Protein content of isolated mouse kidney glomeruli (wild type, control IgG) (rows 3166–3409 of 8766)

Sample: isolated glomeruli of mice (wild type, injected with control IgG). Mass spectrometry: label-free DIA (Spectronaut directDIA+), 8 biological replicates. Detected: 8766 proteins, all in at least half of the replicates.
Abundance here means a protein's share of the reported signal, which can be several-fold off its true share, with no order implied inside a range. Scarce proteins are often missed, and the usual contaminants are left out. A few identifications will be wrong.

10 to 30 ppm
gene name	accession	description
Abcc4	E9Q236	ATP-binding cassette sub-family C member 4
Abcf2	Q99LE6	ATP-binding cassette sub-family F member 2
Abcf3	Q8K268	ATP-binding cassette sub-family F member 3
Ablim1	Q8K4G5	Actin-binding LIM protein 1
Acp6	Q8BP40	Lysophosphatidic acid phosphatase type 6
Acss2	Q9QXG4	Acetyl-coenzyme A synthetase, cytoplasmic
Adcy4	Q91WF3	Adenylate cyclase type 4
Agfg2	Q80WC7	Arf-GAP domain and FG repeat-containing protein 2
Ago3	Q8CJF9	Protein argonaute-3
Agtr1a	P29754	Type-1 angiotensin II receptor A
Agxt2	Q3UEG6	Alanine--glyoxylate aminotransferase 2, mitochondrial
Aida	Q8C4Q6	Axin interactor, dorsalization-associated protein
Aldh8a1	Q8BH00	2-aminomuconic semialdehyde dehydrogenase
Ampd2	Q9DBT5	AMP deaminase 2
Ankrd13a	Q80UP5	Ankyrin repeat domain-containing protein 13A
Araf	P04627	Serine/threonine-protein kinase A-Raf
Arfgap2	Q99K28	ADP-ribosylation factor GTPase-activating protein 2
Arhgap23	Q69ZH9	Rho GTPase-activating protein 23
Arhgef11	Q68FM7	Rho guanine nucleotide exchange factor (GEF) 11
Arid4b	A2CG63	AT-rich interactive domain-containing protein 4B
Armc1	Q9D7A8	Armadillo repeat-containing protein 1
Arvcf	P98203	Splicing regulator ARVCF
Asrgl1	Q8C0M9	Isoaspartyl peptidase/L-asparaginase
Atg16l1	Q8C0J2	Autophagy-related protein 16-1
Bag3	Q9JLV1	BAG family molecular chaperone regulator 3
Bak1	O08734	Bcl-2 homologous antagonist/killer
Bcas3	Q8CCN5	BCAS3 microtubule associated cell migration factor
Bdh2	Q8JZV9	Dehydrogenase/reductase SDR family member 6
Birc6	O88738	Dual E2 ubiquitin-conjugating enzyme/E3 ubiquitin-protein ligase BIRC6
Brms1l	Q3U1T3	Breast cancer metastasis-suppressor 1-like protein
Cachd1	Q6PDJ1	VWFA and cache domain-containing protein 1
Calhm2	Q8VEC4	Calcium homeostasis modulator protein 2
Casp7	P97864	Caspase-7
Cc2d2a	Q8CFW7	Coiled-coil and C2 domain-containing protein 2A
Ccdc90b	Q8C3X2	Coiled-coil domain-containing protein 90B, mitochondrial
Cd300lg	Q1ERP8	CMRF35-like molecule 9
Cd40	P27512	Tumor necrosis factor receptor superfamily member 5
Cdc73	Q8JZM7	Parafibromin
Ceacam1	P31809	Cell adhesion molecule CEACAM1
Cfdp1	O88271	Craniofacial development protein 1
Chchd6	Q91VN4	MICOS complex subunit Mic25
Clpx	Q9JHS4	ATP-dependent clpX-like chaperone, mitochondrial
Cmc4	Q61908	Cx9C motif-containing protein 4
Cmtm3	Q99LJ5	CKLF-like MARVEL transmembrane domain-containing protein 3
Cnot9	Q9JKY0	CCR4-NOT transcription complex subunit 9
Coa5	Q99M07	Cytochrome c oxidase assembly factor 5
Cog1	Q9Z160	Conserved oligomeric Golgi complex subunit 1
Cog5	Q8C0L8	Conserved oligomeric Golgi complex subunit 5
Comt	O88587	Catechol O-methyltransferase
Copz2	Q9JHH9	Coatomer subunit zeta-2
Cox7c	P17665	Cytochrome c oxidase subunit 7C, mitochondrial
Cpsf1	Q9EPU4	Cleavage and polyadenylation specificity factor subunit 1
Crnkl1	P63154	Crooked neck-like protein 1
Crtap	Q9CYD3	Cartilage-associated protein
Ctps1	P70698	CTP synthase 1
Cttnbp2	B9EJA2	Cortactin-binding protein 2
Cwf19l1	Q8CI33	CWF19-like protein 1
Cyp2j5	O54749	Cytochrome P450 2J5
Dcaf8	Q8N7N5	DDB1- and CUL4-associated factor 8
Ddx27	Q921N6	Probable ATP-dependent RNA helicase DDX27
Def6	Q8C2K1	Differentially expressed in FDCP 6
Dis3l2	Q8CI75	DIS3-like exonuclease 2
Dnajb1	Q9QYJ3	DnaJ homolog subfamily B member 1
Dnajc7	Q9QYI3	DnaJ homolog subfamily C member 7
Dnajc9	Q91WN1	DnaJ homolog subfamily C member 9
Dnmt1	P13864	DNA (cytosine-5)-methyltransferase 1
Dpm3	Q9D1Q4	Dolichol-phosphate mannosyltransferase subunit 3
Dtd1	Q9DD18	D-aminoacyl-tRNA deacylase 1
Dus3l	Q91XI1	tRNA-dihydrouridine(47) synthase [NAD(P)(+)]-like
Eci3	Q78JN3	Enoyl-CoA delta isomerase 3, peroxisomal
Ecscr	Q3TZW0	Endothelial cell-specific chemotaxis regulator
Eefsec	Q9JHW4	Selenocysteine-specific elongation factor
Eif2b5	Q8CHW4	Translation initiation factor eIF2B subunit epsilon
Eif4h	Q9WUK2	Eukaryotic translation initiation factor 4H
Eipr1	Q8K0G5	EARP and GARP complex-interacting protein 1
Emd	O08579	Emerin
Exoc6b	A6H5Z3	Exocyst complex component 6B
Exosc5	Q9CRA8	Exosome complex component RRP46
Faf1	P54731	FAS-associated factor 1
Fas	P25446	Tumor necrosis factor receptor superfamily member 6
Fcsk	Q7TMC8	L-fucose kinase
Fdps	Q920E5	Farnesyl pyrophosphate synthase
Fip1l1	Q9D824	Pre-mRNA 3'-end-processing factor FIP1
Flt1	P35969	Vascular endothelial growth factor receptor 1
Gbp1	Q01514	Guanylate-binding protein 1
Gfus	P23591	GDP-L-fucose synthase
Gipc3	Q8R5M0	PDZ domain-containing protein GIPC3
Gpaa1	Q9WTK3	GPI-anchor transamidase component GPAA1
Gpatch11	Q3UFS4	G patch domain-containing protein 11
Grb14	Q9JLM9	Growth factor receptor-bound protein 14
Gtf2f1	Q3THK3	General transcription factor IIF subunit 1
Gtf2h4	O70422	General transcription factor IIH subunit 4
Gtf3c2	Q8BL74	General transcription factor 3C polypeptide 2
Gtf3c5	Q8R2T8	General transcription factor 3C polypeptide 5
Guk1	Q64520	Guanylate kinase
Haus2	Q9CQS9	HAUS augmin-like complex subunit 2
Heph	Q9Z0Z4	Hephaestin
Hgsnat	Q3UDW8	Heparan-alpha-glucosaminide N-acetyltransferase
Hmgcs1	Q8JZK9	Hydroxymethylglutaryl-CoA synthase, cytoplasmic
Idi1	P58044	Isopentenyl-diphosphate Delta-isomerase 1
Ifngr1	P15261	Interferon gamma receptor 1
Igbp1	Q61249	Immunoglobulin-binding protein 1
Ighv14-3	A0A075B5R9	Immunoglobulin heavy variable V14-3
Inpp5d	Q9ES52	Phosphatidylinositol 3,4,5-trisphosphate 5-phosphatase 1
Ints9	Q8K114	Integrator complex subunit 9
Kif2a	P28740	Kinesin-like protein KIF2A
Lactb	Q9EP89	Serine beta-lactamase-like protein LACTB, mitochondrial
Larp4	Q8BWW4	La-related protein 4
Letmd1	Q924L1	LETM1 domain-containing protein 1
Man2b1	O09159	Lysosomal alpha-mannosidase
Map2k6	P70236	Dual specificity mitogen-activated protein kinase kinase 6
Mecr	Q9DCS3	Enoyl-[acyl-carrier-protein] reductase, mitochondrial
Med4	Q9CQA5	Mediator of RNA polymerase II transcription subunit 4
Meis2	P97367	Homeobox protein Meis2
Mgat1	P27808	Alpha-1,3-mannosyl-glycoprotein 2-beta-N-acetylglucosaminyltransferase
Miox	Q9QXN5	Inositol oxygenase
Mocos	Q14CH1	Molybdenum cofactor sulfurase
Mrpl47	Q8K2Y7	Large ribosomal subunit protein uL29m
Mrps23	Q8VE22	Small ribosomal subunit protein mS23
Msrb2	Q78J03	Methionine-R-sulfoxide reductase B2, mitochondrial
Mtmr9	Q9Z2D0	Myotubularin-related protein 9
Mtnd4	P03911	NADH-ubiquinone oxidoreductase chain 4
Mup3	P04939	Major urinary protein 3
Myo9a	Q8C170	Unconventional myosin-IXa
Naa10	Q9QY36	N-alpha-acetyltransferase 10
Nadk2	Q8C5H8	NAD kinase 2, mitochondrial
Nemf	Q8CCP0	Ribosome quality control complex subunit NEMF
Nfkb1	P25799	Nuclear factor NF-kappa-B p105 subunit
Nfkb2	Q9WTK5	Nuclear factor NF-kappa-B p100 subunit
Nmrk1	Q91W63	Nicotinamide riboside kinase 1
Nr2c2	P49117	Nuclear receptor subfamily 2 group C member 2
Nt5c3a	Q9D020	Cytosolic 5'-nucleotidase 3A
Nup214	Q80U93	Nuclear pore complex protein Nup214
Opa3	Q505D7	Optic atrophy 3 protein homolog
Pacs2	Q3V3Q7	Phosphofurin acidic cluster sorting protein 2
Papola	Q61183	Poly(A) polymerase alpha
Pbdc1	Q9D0B6	Protein PBDC1
Pelp1	Q9DBD5	Proline-, glutamic acid- and leucine-rich protein 1
Pfdn6	Q03958	Prefoldin subunit 6
Pggt1b	Q8BUY9	Geranylgeranyl transferase type-1 subunit beta
Phldb1	Q6PDH0	Pleckstrin homology-like domain family B member 1
Pibf1	E9Q6K3	Progesterone immunomodulatory binding factor 1
Pin1	Q9QUR7	Peptidyl-prolyl cis-trans isomerase NIMA-interacting 1
Pip4p1	Q3TWL2	Type 1 phosphatidylinositol 4,5-bisphosphate 4-phosphatase
Pitpnm2	Q6ZPQ6	Membrane-associated phosphatidylinositol transfer protein 2
Pitrm1	Q8K411	Presequence protease, mitochondrial
Plg	P20918	Plasminogen
Plscr2	Q9DCW2	Phospholipid scramblase 2
Poldip2	Q91VA6	Polymerase delta-interacting protein 2
Ppip5k2	Q6ZQB6	Inositol hexakisphosphate and diphosphoinositol-pentakisphosphate kinase 2
Ppp2r5c	Q60996	Serine/threonine-protein phosphatase 2A 56 kDa regulatory subunit gamma isoform
Ppp2r5d	Q7TNL5	Serine/threonine-protein phosphatase 2A 56 kDa regulatory subunit
Ppp6r1	Q7TSI3	Serine/threonine-protein phosphatase 6 regulatory subunit 1
Prelp	Q9JK53	Prolargin
Prkcd	P28867	Protein kinase C delta type
Prmt5	Q8CIG8	Protein arginine N-methyltransferase 5
Prpf18	Q8BM39	Pre-mRNA-splicing factor 18
Prpf3	Q922U1	U4/U6 small nuclear ribonucleoprotein Prp3
Ptcd3	Q14C51	Small ribosomal subunit protein mS39
Pts	Q9R1Z7	6-pyruvoyl tetrahydrobiopterin synthase
Pum1	Q80U78	Pumilio homolog 1
Q9D937	Q9D937	Uncharacterized protein C11orf98 homolog
Rab27a	Q9ERI2	Ras-related protein Rab-27A
Rbbp5	Q8BX09	Retinoblastoma-binding protein 5
Rbm15	Q0VBL3	RNA-binding protein 15
Rin2	Q9D684	Ras and Rab interactor 2
Rin3	P59729	Ras and Rab interactor 3
Rnf40	Q3U319	E3 ubiquitin-protein ligase BRE1B
Rnf7	Q9WTZ1	RING-box protein 2
Ror1	Q9Z139	Inactive tyrosine-protein kinase transmembrane receptor ROR1
Rpa1	Q8VEE4	Replication protein A 70 kDa DNA-binding subunit
Rpa2	Q62193	Replication protein A 32 kDa subunit
Rprd1a	Q8VDS4	Regulation of nuclear pre-mRNA domain-containing protein 1A
Rps28	P62858	Small ribosomal subunit protein eS28
Saraf	Q8R3Q0	Store-operated calcium entry-associated regulatory factor
Sbf1	Q6ZPE2	Myotubularin-related protein 5
Scarf1	Q5ND28	Scavenger receptor class F member 1
Sdhc	Q9CZB0	Succinate dehydrogenase cytochrome b560 subunit, mitochondrial
Selenoo	Q9DBC0	Protein adenylyltransferase SelO, mitochondrial
Selenot	P62342	Thioredoxin reductase-like selenoprotein T
Sema5a	Q62217	Semaphorin-5A
Septin12	A0A2R8VJU7	Septin 12
Serpina3f	Q80X76	Serine protease inhibitor A3F
Serpinb9b	Q9DAV6	R86
Setd3	Q91WC0	Actin-histidine N-methyltransferase
Sfrp2	P97299	Secreted frizzled-related protein 2
Sgpp1	Q9JI99	Sphingosine-1-phosphate phosphatase 1
Skic2	Q6NZR5	Superkiller complex protein 2
Skic3	F8VPK0	Superkiller complex protein 3
Slc22a28	B2RT89	Predicted gene, EG434674
Slc25a10	Q9QZD8	Mitochondrial dicarboxylate carrier
Slc25a22	Q9D6M3	Mitochondrial glutamate carrier 1
Slc2a1	P17809	Solute carrier family 2, facilitated glucose transporter member 1
Slc35b2	Q91ZN5	Adenosine 3'-phospho 5'-phosphosulfate transporter 1
Slc37a4	Q9D1F9	Solute carrier family 37 (Glucose-6-phosphate transporter), member 4
Slc39a7	Q31125	Zinc transporter SLC39A7
Slc3a1	Q91WV7	Amino acid transporter heavy chain SLC3A1
Slc6a6	O35316	Sodium- and chloride-dependent taurine transporter
Smg1	Q8BKX6	Serine/threonine-protein kinase SMG1
Smpd2	O70572	Sphingomyelin phosphodiesterase 2
Snf8	Q9CZ28	Vacuolar-sorting protein SNF8
Snrpc	Q62241	U1 small nuclear ribonucleoprotein C
Snx15	Q91WE1	Sorting nexin-15
Snx17	Q8BVL3	Sorting nexin-17
Soat1	Q61263	Sterol O-acyltransferase 1
Spn	P15702	Leukosialin
Sppl2a	Q9JJF9	Signal peptide peptidase-like 2A
Srbd1	Q497V5	S1 RNA-binding domain-containing protein 1
Ssh3	Q8K330	Protein phosphatase Slingshot homolog 3
Stambp	Q9CQ26	STAM-binding protein
Stard7	Q8R1R3	StAR-related lipid transfer protein 7, mitochondrial
Stk26	Q99JT2	Serine/threonine-protein kinase 26
Stx5	Q8K1E0	Syntaxin-5
Stx6	Q9JKK1	Syntaxin-6
Sympk	Q80X82	Symplekin
Syngr2	O55101	Synaptogyrin-2
Taf6	Q62311	Transcription initiation factor TFIID subunit 6
Tbc1d1	Q60949	TBC1 domain family member 1
Tbl2	Q9R099	Transducin beta-like protein 2
Thoc6	Q5U4D9	THO complex subunit 6 homolog
Timm8a1	Q9WVA2	Mitochondrial import inner membrane translocase subunit Tim8 A
Tmem104	Q3TB48	Transmembrane protein 104
Tmem106b	Q80X71	Transmembrane protein 106B
Tmsb10	Q6ZWY8	Thymosin beta-10
Tnpo2	Q99LG2	Transportin-2
Tp53bp1	P70399	TP53-binding protein 1
Tpcn1	Q9EQJ0	Two pore calcium channel protein 1
Tsn	Q62348	Translin
Tut7	Q5BLK4	Terminal uridylyltransferase 7
Txndc9	Q9CQ79	Thioredoxin domain-containing protein 9
Umod	Q91X17	Uromodulin
Unc119b	Q8C4B4	Protein unc-119 homolog B
Uprt	B1AVZ0	Uracil phosphoribosyltransferase homolog
Uqcr10	Q8R1I1	Cytochrome b-c1 complex subunit 9
Usp15	Q8R5H1	Ubiquitin carboxyl-terminal hydrolase 15
Usp19	Q3UJD6	Ubiquitin carboxyl-terminal hydrolase 19
Vcam1	P29533	Vascular cell adhesion protein 1
Washc4	Q3UMB9	WASH complex subunit 4
Wdr20	Q9D5R2	WD repeat-containing protein 20
Wipi2	Q80W47	WD repeat domain phosphoinositide-interacting protein 2
Xylb	Q3TNA1	Xylulose kinase
Yeats4	Q9CR11	YEATS domain-containing protein 4
Yipf3	Q3UDR8	Protein YIPF3
Zmynd11	Q8R5C8	Zinc finger MYND domain-containing protein 11